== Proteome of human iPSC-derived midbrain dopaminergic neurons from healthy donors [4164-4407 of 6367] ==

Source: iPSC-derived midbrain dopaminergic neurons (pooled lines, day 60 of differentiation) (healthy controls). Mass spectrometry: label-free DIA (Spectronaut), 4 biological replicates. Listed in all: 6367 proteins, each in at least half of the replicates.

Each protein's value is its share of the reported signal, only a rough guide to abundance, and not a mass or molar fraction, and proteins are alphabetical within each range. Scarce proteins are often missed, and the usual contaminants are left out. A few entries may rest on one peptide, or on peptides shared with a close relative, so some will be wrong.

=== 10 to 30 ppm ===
AACS
ABCB7
ACHE
ACSL6
ADCY5
ADGRA2
ADGRL2
AFG2B
AGR3
AKAP13
AKAP9
ANKRD50
ANKRD52
AP4S1
APPL2
ARL6
ARMH3
ATG101
ATP1B2
ATPAF1
BAG4
BCKDK
BCL2L1
BLOC1S3
BLOC1S4
C1orf122
CALY
CAND2
CARMIL1
CCDC91
CDC42EP5
CDC73
CDH6
CDK16
CDKN2D
CFAP298
CFH
CFI
CGGBP1
CLCN3
CLEC11A
CLNS1A
CNIH2
COG2
COMMD7
CPSF4
CTTNBP2NL
CWF19L1
CYP27A1
DAB2
DAB2IP
DCAF8
DCC
DDX39A
DHRS7B
DIP2C
DIPK1A
DLG3
DOHH
DPY19L1
EEF1A1
EFR3B
EML3
ENPP1
ERICH5
FBXO44
FIBP
FMC1
FNDC1
FOCAD
FYCO1
GABPA
GALNT7
GCAT
GCLM
GDNF
GIPC1
GNE
GNL3
GPAT4
GTF2A2
HGD
HGSNAT
HSD17B2
HSPA2
IFI30
IL1B
IPO8
IQCJ-SCHIP1/IQCJ
ITGB2/ITGB7
ITPRIP
JMJD6
JMJD7
KBTBD2
KDM1A
KIF16B
KIF7
L3HYPDH
LIG3
LIMCH1
LINGO1
LIX1L
LRRC20
LZTS1
MAGED1
MAGED4
MAN1B1
MAP3K7
MAPK7
MAPK8
MAPKAPK2
MARK2
MBNL1
MCM4
MECR
MFSD11
MICAL1
MMP15
MOB1A
MOXD1
MRPL16
MRPL55
MRPS11
MRPS12
MRPS18C
MRPS21
MT-CYB
MT-ND1
MT-ND4
MTHFR
MTIF3
MTURN
MUC5B
MXRA5
NCOA7
NDFIP1
NDN
NELFCD
NF2
NFYC
NLGN2
NPTXR
NR2F1
NUP35
NUP43
NUP58
NUP98
OARD1
OGFR
OSBPL1A
PARN
PCDH7
PDE4D
PDGFRB
PDPK1
PELO
PGK2
PIGBOS1
PLEKHA6
POTEJ
PPP1R8
PPP4R1
PRKCA
PRMT2
PRPS2
PTGR2
PTPN12
PWP1
RAB9A
REPS1
RFC2
RIMS3
RMC1
RNF170
RNF181
RRAGB
RTF1
RWDD1
SAP30BP
SDF2L1
SERPINB8
SETD3
SHOC2
SLC27A1
SLC33A1
SLC38A10
SLC38A9
SMNDC1
SNN
SPG7
SPOCK2
SRD5A3
SRGAP2
SSC5D
SSU72
STAU2
STK3
STXBP5
SVOP
SYNE2
SYNM
TACC1
TARBP2
TARS2
TBCEL
THAP4
THUMPD3
TK2
TMEM127
TMEM165
TMEM178B
TMEM47
TMEM63B
TMLHE
TNIK
TP53RK
TRAM1
TRIM21
TRIM46
TRIP12
TUBGCP2
TYMP
UACA
UBAC1
UBASH3A
UBE2G2
UBE3C
UBE4B
UGGT2
USP39
VPS37A
VPS39
WASH3P/WASH2P
WDR26
XIAP
XPO5
XRN1
XXYLT1
YIPF6
ZCCHC8
ZMYND8
ZNF512B
ZRANB2
ZSCAN18